## Actin-related protein 4 (ARP4), Arabidopsis thaliana

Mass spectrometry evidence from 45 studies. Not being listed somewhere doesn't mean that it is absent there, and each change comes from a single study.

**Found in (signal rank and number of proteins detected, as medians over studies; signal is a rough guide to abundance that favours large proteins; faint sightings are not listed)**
mature pollen: no. 630 of 3700 (1 study)
cell suspension culture: no. 1300 of 4800 (1 study)
cultured cells: no. 1100 of 3500 (3 studies, 870 to 1300)
root: no. 1500 of 5700 (6 studies, 950 to 2600)
seed: no. 1700 of 7800 (1 study)
shoot: no. 1800 of 4400 (5 studies, 1200 to 2700)
rosette: no. 1600 of 3600 (2 studies, 900 to 2300)
seedling: no. 2000 of 5000 (11 studies, middle half 1800 to 2100)
leaf: no. 1700 of 3200 (5 studies, 270 to 1800)
whole plant: no. 2400 of 4600 (5 studies, 1800 to 5200)
dry seed: no. 1900 of 2800 (1 study)
leaf epidermis: no. 2400 of 3700 (1 study)

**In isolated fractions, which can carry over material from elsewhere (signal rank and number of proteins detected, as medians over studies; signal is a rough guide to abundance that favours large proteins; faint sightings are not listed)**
leaf nuclei, nuclear extract: no. 73 of 1600 (1 study)
inflorescence, nuclei-enriched extract: no. 360 of 3200 (1 study)
cultured cells, clathrin-coated vesicles: no. 590 of 3400 (1 study)
hypocotyl, cytosol: no. 620 of 2900 (1 study)
cell suspension culture, soluble fraction: no. 1200 of 6000 (1 study)

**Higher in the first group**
G. diazotrophicus PAL5 volatiles (21 days) vs no volatiles, in roots of Arabidopsis thaliana seedlings: 1.6× (n=3)
carbon starvation vs control with carbon, in atg8 nine-gene mutant, in Arabidopsis thaliana plants: 1.8× (n=4)

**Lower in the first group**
Cvi-0 vs Col-0, imbibed seeds, monosomal fraction, in seeds of Arabidopsis thaliana accession Cvi-0 vs seeds of Arabidopsis thaliana accession Col-0: 2.8× (n=3)
Cvi-0 vs Col-0, imbibed seeds, polysomal fraction, in seeds of Arabidopsis thaliana accession Cvi-0 vs seeds of Arabidopsis thaliana accession Col-0: 2.1× (n=3)
nitrogen starvation vs control with nitrogen, in atg5 knockout, in Arabidopsis thaliana plants: 1.5× (n=4)

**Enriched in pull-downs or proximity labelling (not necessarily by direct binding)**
SWP73B-YFP pull-down vs YFP-only control, in anti-GFP pull-downs from three-week-old Arabidopsis thaliana plants: 1700× (n=6)
SWP73A-YFP pull-down vs YFP-only control, in anti-GFP pull-downs from three-week-old Arabidopsis thaliana plants: 130× (n=6)
SWI3D-YFP pull-down vs YFP-only control, in anti-GFP pull-downs from three-week-old Arabidopsis thaliana plants: 450× (n=3)
BSH-YFP pull-down vs YFP-only control, in anti-GFP pull-downs from three-week-old Arabidopsis thaliana plants: 1500× (n=4)
CHR4 pull-down vs YFP alone, in GFP-trap pull-downs from nuclei of Arabidopsis thaliana shoot tissue: 2.9× (n=3)